# Homo sapiens ZNF615 Zinc finger protein 615

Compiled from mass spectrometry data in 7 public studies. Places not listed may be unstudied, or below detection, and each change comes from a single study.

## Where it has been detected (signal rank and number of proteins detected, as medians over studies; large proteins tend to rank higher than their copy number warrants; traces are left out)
- prostate tumor orthograft (Homo sapiens with Mus musculus); rank 890 of 3100 (1 study)
- MO3.13 cells; rank 720 of 2000 (1 study)
- VCaP cells; rank 2200 of 7100 (1 study)
- iPSC-derived cardiomyocytes; rank 7200 of 11000 (1 study)

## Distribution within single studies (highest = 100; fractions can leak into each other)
- HPB-ALL cells 100, RPMI-8402 cells 94, COG-LL-355h cells 91, KARPAS-45 cells 89, down to MOLT-4 cells 19

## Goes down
- induced hepatocytes vs iPSCs, both control, in induced hepatocytes differentiated from human iPSCs in culture vs human induced pluripotent stem cells: 2.5-fold (n=5)

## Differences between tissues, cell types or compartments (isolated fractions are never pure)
- nucleus vs cytosol, resting cells, in Homo sapiens CD4+ T cells: 3.1-fold higher (n=3)